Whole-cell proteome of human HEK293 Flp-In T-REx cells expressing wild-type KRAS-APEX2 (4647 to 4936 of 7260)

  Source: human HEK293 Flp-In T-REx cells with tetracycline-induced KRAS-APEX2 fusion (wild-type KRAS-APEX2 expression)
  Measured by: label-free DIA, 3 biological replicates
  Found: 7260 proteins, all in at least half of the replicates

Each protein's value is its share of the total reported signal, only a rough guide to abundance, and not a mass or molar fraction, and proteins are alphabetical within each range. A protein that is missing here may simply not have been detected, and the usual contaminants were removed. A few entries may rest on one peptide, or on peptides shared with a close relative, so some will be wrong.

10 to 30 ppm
  ABHD16A – Phosphatidylserine lipase ABHD16A
  ABL2 – Tyrosine-protein kinase ABL2
  ACADS – Short-chain specific acyl-CoA dehydrogenase, mitochondrial
  AFG2B – ATPase family gene 2 protein homolog B
  AGPAT5 – 1-acyl-sn-glycerol-3-phosphate acyltransferase epsilon
  ALG11 – GDP-Man:Man(3)GlcNAc(2)-PP-Dol alpha-1,2-mannosyltransferase
  ALG9 – Alpha-1,2-mannosyltransferase ALG9
  ALKBH2 – DNA oxidative demethylase ALKBH2
  AMZ2 – Archaemetzincin-2
  ANAPC4 – Anaphase-promoting complex subunit 4
  ANGEL2 – Protein angel homolog 2
  ANKMY2 – Ankyrin repeat and MYND domain-containing protein 2
  ANKRD46 – Ankyrin repeat domain-containing protein 46
  ANKRD52 – Serine/threonine-protein phosphatase 6 regulatory ankyrin repeat subunit C
  AP3S2 – AP-3 complex subunit sigma-2
  APAF1 – Apoptotic protease-activating factor 1
  ARHGEF10 – Rho guanine nucleotide exchange factor 10
  ARMH3 – Armadillo-like helical domain-containing protein 3
  AS3MT – Arsenite methyltransferase
  ASF1B – Histone chaperone ASF1B
  ATE1 – Arginyl-tRNA--protein transferase 1
  ATF7IP – Activating transcription factor 7-interacting protein 1
  ATG2B – Autophagy-related protein 2 homolog B
  ATG5 – Autophagy protein 5
  ATP11C – Phospholipid-transporting ATPase IG
  ATPAF2 – ATP synthase mitochondrial F1 complex assembly factor 2
  BAD – Bcl2-associated agonist of cell death
  BCAS3 – BCAS3 microtubule associated cell migration factor
  BORCS7 – BLOC-1-related complex subunit 7
  BSDC1 – BSD domain-containing protein 1
  CAMK1D – Calcium/calmodulin-dependent protein kinase type 1D
  CAMKK1 – Calcium/calmodulin-dependent protein kinase kinase 1
  CAND2 – Cullin-associated NEDD8-dissociated protein 2
  CANT1 – Soluble calcium-activated nucleotidase 1
  CBL – E3 ubiquitin-protein ligase CBL
  CC2D1B – Coiled-coil and C2 domain-containing protein 1B
  CCDC127 – Coiled-coil domain-containing protein 127
  CCZ1/CCZ1B – Vacuolar fusion protein CCZ1 homolog
  CD44 – CD44 antigen
  CDC42EP4 – Cdc42 effector protein 4
  CDT1 – DNA replication factor Cdt1
  CENPF – Centromere protein F
  CERS6 – Ceramide synthase 6
  CERT1 – Ceramide transfer protein
  CGN – Cingulin
  CHCHD4 – Mitochondrial intermembrane space import and assembly protein 40
  CHTF18 – Chromosome transmission fidelity protein 18 homolog
  CIZ1 – Cip1-interacting zinc finger protein
  CLK3 – Dual specificity protein kinase CLK3
  CNNM3 – Metal transporter CNNM3
  COG1 – Conserved oligomeric Golgi complex subunit 1
  COL18A1 – Collagen alpha-1(XVIII) chain
  COMMD5 – COMM domain-containing protein 5
  COQ5 – 2-methoxy-6-polyprenyl-1,4-benzoquinol methylase, mitochondrial
  CPNE2 – Copine-2
  CPNE8 – Copine-8
  CREBZF – CREB/ATF bZIP transcription factor
  CSRP1 – Cysteine and glycine-rich protein 1
  CXorf38 – Uncharacterized protein CXorf38
  CYTH3/CYTH1/CYTH2/… – Cytohesin-3
  DAG1 – Dystroglycan 1
  DCAF16 – DDB1- and CUL4-associated factor 16
  DDX55 – ATP-dependent RNA helicase DDX55
  DNAJB12 – DnaJ homolog subfamily B member 12
  DNASE1 – Deoxyribonuclease-1
  DPH3 – Diphthamide biosynthesis protein 3
  EAPP – E2F-associated phosphoprotein
  EEF1AKMT1 – EEF1A lysine methyltransferase 1
  EEF2K – Eukaryotic elongation factor 2 kinase
  EFHD1 – EF-hand domain-containing protein D1
  EGFL7 – Epidermal growth factor-like protein 7
  ELP5 – Elongator complex protein 5
  EOGT – EGF domain-specific O-linked N-acetylglucosamine transferase
  EPDR1 – Mammalian ependymin-related protein 1
  EPM2AIP1 – EPM2A-interacting protein 1
  ERAL1 – GTPase Era, mitochondrial
  ERAP1 – Endoplasmic reticulum aminopeptidase 1
  ERCC3 – General transcription and DNA repair factor IIH helicase/translocase subunit XPB
  ERICH5 – Glutamate-rich protein 5
  EYA4 – Protein phosphatase EYA4
  FAM118B – Protein FAM118B
  FAM91A1 – Protein FAM91A1
  FANCA – Fanconi anemia group A protein
  FAS – Tumor necrosis factor receptor superfamily member 6
  FBRS – Probable fibrosin-1
  FBXO4 – F-box only protein 4
  FBXW9 – F-box/WD repeat-containing protein 9
  FKRP – Ribitol 5-phosphate transferase FKRP
  FLVCR1 – Choline/ethanolamine transporter FLVCR1
  FMNL2 – Formin-like protein 2
  FOCAD – Focadhesin
  GGCX – Vitamin K-dependent gamma-carboxylase
  GGT7 – Glutathione hydrolase 7
  GLTP – Glycolipid transfer protein
  GPAT3 – Glycerol-3-phosphate acyltransferase 3
  GPATCH1 – G patch domain-containing protein 1
  GPRC5A – Retinoic acid-induced protein 3
  GSTA4 – Glutathione S-transferase A4
  GTF2E2 – Transcription initiation factor IIE subunit beta
  HAUS2 – HAUS augmin-like complex subunit 2
  HAUS8 – HAUS augmin-like complex subunit 8
  HDAC6 – Protein deacetylase HDAC6
  HINT3 – Adenosine 5'-monophosphoramidase HINT3
  HSP90AA4P – Putative heat shock protein HSP 90-alpha A4
  HSPA13 – Heat shock 70 kDa protein 13
  HYCC1/HYCC2 – Hyccin
  IBTK – Inhibitor of Bruton tyrosine kinase
  IFT74 – Intraflagellar transport protein 74 homolog
  IKBKB – Inhibitor of nuclear factor kappa-B kinase subunit beta
  IMPA2 – Inositol monophosphatase 2
  INSR – Insulin receptor
  INTS2 – Integrator complex subunit 2
  ISCA2 – Iron-sulfur cluster assembly 2 homolog, mitochondrial
  ISG20L2 – Interferon-stimulated 20 kDa exonuclease-like 2
  JMY – Junction-mediating and -regulatory protein
  KBTBD6/KBTBD7 – Kelch repeat and BTB domain-containing protein 6
  KCTD3 – BTB/POZ domain-containing protein KCTD3
  KIF21A – Kinesin-like protein KIF21A
  KMT2A – Histone-lysine N-methyltransferase 2A
  KMT2B – Histone-lysine N-methyltransferase 2B
  KYAT1 – Kynurenine--oxoglutarate transaminase 1
  L3MBTL3 – Lethal(3)malignant brain tumor-like protein 3
  LATS1 – Serine/threonine-protein kinase LATS1
  LCMT2 – tRNA wybutosine-synthesizing protein 4
  LITAF – Lipopolysaccharide-induced tumor necrosis factor-alpha factor
  MAD2L2 – Mitotic spindle assembly checkpoint protein MAD2B
  MANEAL – Glycoprotein endo-alpha-1,2-mannosidase-like protein
  MAP3K3/MAP3K2 – Mitogen-activated protein kinase kinase kinase 3
  MBD1 – Methyl-CpG-binding domain protein 1
  MBD2 – Methyl-CpG-binding domain protein 2
  MCM10 – Protein MCM10 homolog
  MCOLN3 – Mucolipin-3
  MECR – Enoyl-[acyl-carrier-protein] reductase, mitochondrial
  MED14 – Mediator of RNA polymerase II transcription subunit 14
  MED16 – Mediator of RNA polymerase II transcription subunit 16
  MED17 – Mediator of RNA polymerase II transcription subunit 17
  MED4 – Mediator of RNA polymerase II transcription subunit 4
  MERTK – Tyrosine-protein kinase Mer
  MGME1 – Mitochondrial genome maintenance exonuclease 1
  Mgu – Uroporphyrinogen-III synthase
  MICALL1 – MICAL-like protein 1
  MID1 – E3 ubiquitin-protein ligase Midline-1
  MIER1 – Mesoderm induction early response protein 1
  MOB2 – MOB kinase activator 2
  MRPS18C – Small ribosomal subunit protein bS18m
  MT-ND5 – NADH-ubiquinone oxidoreductase chain 5
  MTX3 – Metaxin-3
  MYO5A – Unconventional myosin-Va
  NABP1/NABP2 – SOSS complex subunit B2
  NCBP2AS2 – Protein NCBP2AS2
  NCK2 – Cytoplasmic protein NCK2
  NCOA7 – Nuclear receptor coactivator 7
  NDRG2 – Protein NDRG2
  NDUFAF1 – Complex I intermediate-associated protein 30, mitochondrial
  NFATC3 – Nuclear factor of activated T-cells, cytoplasmic 3
  NFIB – Nuclear factor 1 B-type
  NID2 – Nidogen-2
  NMNAT1 – Nicotinamide/nicotinic acid mononucleotide adenylyltransferase 1
  NR2F6 – Nuclear receptor subfamily 2 group F member 6
  NRCAM – Neuronal cell adhesion molecule
  NRDE2 – Nuclear exosome regulator NRDE2
  NSD2 – Histone-lysine N-methyltransferase NSD2
  NUB1 – NEDD8 ultimate buster 1
  NUDT9 – ADP-ribose pyrophosphatase, mitochondrial
  NUMBL – Numb-like protein
  OIP5 – Protein Mis18-beta
  OSBPL1A – Oxysterol-binding protein-related protein 1
  OSBPL3 – Oxysterol-binding protein-related protein 3
  P3H3 – Prolyl 3-hydroxylase 3
  PABIR2 – PABIR family member 2
  PACC1 – Proton-activated chloride channel
  PAGR1 – PAXIP1-associated glutamate-rich protein 1
  PARG – Poly(ADP-ribose) glycohydrolase
  PAXIP1 – PAX-interacting protein 1
  PBX2 – Pre-B-cell leukemia transcription factor 2
  PCDH7 – Protocadherin-7
  PHKA2 – Phosphorylase b kinase regulatory subunit alpha, liver isoform
  PHLDB3 – Pleckstrin homology-like domain family B member 3
  PIR – Pirin
  PLA2G4A – Cytosolic phospholipase A2
  PLEKHA1 – Pleckstrin homology domain-containing family A member 1
  POMGNT2 – Protein O-linked-mannose beta-1,4-N-acetylglucosaminyltransferase 2
  POMP – Proteasome maturation protein
  PPP2R5A – Serine/threonine-protein phosphatase 2A 56 kDa regulatory subunit alpha isoform
  PPP3R1 – Calcineurin subunit B type 1
  PRKAB2/PRKAB1 – 5'-AMP-activated protein kinase subunit beta-2
  PRKD1 – Serine/threonine-protein kinase D1
  PRPF39 – Pre-mRNA-processing factor 39
  PSMG4 – Proteasome assembly chaperone 4
  PSTPIP2 – Proline-serine-threonine phosphatase-interacting protein 2
  PTCD1 – Pentatricopeptide repeat-containing protein 1, mitochondrial
  PTDSS1 – Phosphatidylserine synthase 1
  PTK2 – Focal adhesion kinase 1
  PTPN12 – Tyrosine-protein phosphatase non-receptor type 12
  PTPRF/PTPRD – Receptor-type tyrosine-protein phosphatase F
  PTTG1 – Securin
  PXN – Paxillin
  RAB28 – Ras-related protein Rab-28
  RAB32 – Ras-related protein Rab-32
  RAD51C – DNA repair protein RAD51 homolog 3
  RALBP1 – RalA-binding protein 1
  RAMAC/RAMACL – RNA guanine-N7 methyltransferase activating subunit
  RBM19 – Probable RNA-binding protein 19
  RBM24/RBM38 – RNA-binding protein 24
  RBPMS – RNA-binding protein with multiple splicing
  RFK – Riboflavin kinase
  RHBDD2 – Rhomboid domain-containing protein 2
  RIOK3 – Serine/threonine-protein kinase RIO3
  RNASET2 – Ribonuclease T2
  RNF220 – E3 ubiquitin-protein ligase RNF220
  RPUSD3 – Mitochondrial mRNA pseudouridine synthase RPUSD3
  RSF1 – Remodeling and spacing factor 1
  RTKN – Rhotekin
  RXRB – Retinoic acid receptor RXR-beta
  SAV1 – Protein salvador homolog 1
  SBF1 – Myotubularin-related protein 5
  SCRN2 – Secernin-2
  SEC24D – Protein transport protein Sec24D
  SGF29 – SAGA-associated factor 29
  SH3PXD2B – SH3 and PX domain-containing protein 2B
  SKA1 – SKA complex subunit 1
  SLC12A4 – Solute carrier family 12 member 4
  SLC33A1 – Acetyl-coenzyme A transporter 1
  SLC35B1 – Solute carrier family 35 member B1
  SLC7A6 – Y+L amino acid transporter 2
  SLX4 – Structure-specific endonuclease subunit SLX4
  SMG8 – Nonsense-mediated mRNA decay factor SMG8
  SMYD5 – Protein-lysine N-trimethyltransferase SMYD5
  SNIP1 – Smad nuclear-interacting protein 1
  SQOR – Sulfide:quinone oxidoreductase, mitochondrial
  SRBD1 – S1 RNA-binding domain-containing protein 1
  SSBP4 – Single-stranded DNA-binding protein 4
  STAG1 – Cohesin subunit SA-1
  STK10 – Serine/threonine-protein kinase 10
  STOM – Stomatin
  STX10 – Syntaxin-10
  SV2A – Synaptic vesicle glycoprotein 2A
  SYNJ1 – Synaptojanin-1
  TAF6 – Transcription initiation factor TFIID subunit 6
  TBC1D10A – TBC1 domain family member 10A
  TCF12 – Transcription factor 12
  TDRP – Testis development-related protein
  TFB2M – Dimethyladenosine transferase 2, mitochondrial
  TIMM8A – Mitochondrial import inner membrane translocase subunit Tim8 A
  TKTL2 – Transketolase-like protein 2
  TMEM102 – Transmembrane protein 102
  TMEM165 – Putative divalent cation/proton antiporter TMEM165
  TMEM38B – Trimeric intracellular cation channel type B
  TMOD2 – Tropomodulin-2
  TMX2 – Thioredoxin-related transmembrane protein 2
  TNIK – TRAF2 and NCK-interacting protein kinase
  TNRC6B – Trinucleotide repeat-containing gene 6B protein
  TOM1L1 – TOM1-like protein 1
  TOR3A – Torsin-3A
  TP53BP2 – Apoptosis-stimulating of p53 protein 2
  TP53I3 – Quinone oxidoreductase PIG3
  TRABD – TraB domain-containing protein
  TRAPPC12 – Trafficking protein particle complex subunit 12
  TSC22D4 – TSC22 domain family protein 4
  TSEN54 – tRNA-splicing endonuclease subunit Sen54
  TSR3 – 18S rRNA aminocarboxypropyltransferase
  TTC33 – Tetratricopeptide repeat protein 33
  TUSC2 – Tumor suppressor candidate 2
  TWSG1 – Twisted gastrulation protein homolog 1
  UAP1L1 – UDP-N-acetylhexosamine pyrophosphorylase-like protein 1
  UBL7 – Ubiquitin-like protein 7
  UBP1 – Upstream-binding protein 1
  UNC119 – Protein unc-119 homolog A
  USF1 – Upstream stimulatory factor 1
  USP8 – Ubiquitin carboxyl-terminal hydrolase 8
  UXT – Protein UXT
  VARS2 – Valine--tRNA ligase, mitochondrial
  VEZF1 – Vascular endothelial zinc finger 1
  VWA8 – von Willebrand factor A domain-containing protein 8
  WAC – WW domain-containing adapter protein with coiled-coil
  WDR13 – WD repeat-containing protein 13
  WDR54 – WD repeat-containing protein 54
  WFS1 – Wolframin
  XIAP – E3 ubiquitin-protein ligase XIAP
  YAP1 – Transcriptional coactivator YAP1
  ZBTB10 – Zinc finger and BTB domain-containing protein 10
  ZBTB33 – Transcriptional regulator Kaiso
  ZDHHC13 – Palmitoyltransferase ZDHHC13
  ZFYVE9 – Zinc finger FYVE domain-containing protein 9
  ZIC2 – Zinc finger protein ZIC 2
  ZMIZ2/ZMIZ1 – Zinc finger MIZ domain-containing protein 2
  ZNF511 – Zinc finger protein 511
  ZNF687 – Zinc finger protein 687
  ZNF771 – Zinc finger protein 771
  ZSWIM8 – Zinc finger SWIM domain-containing protein 8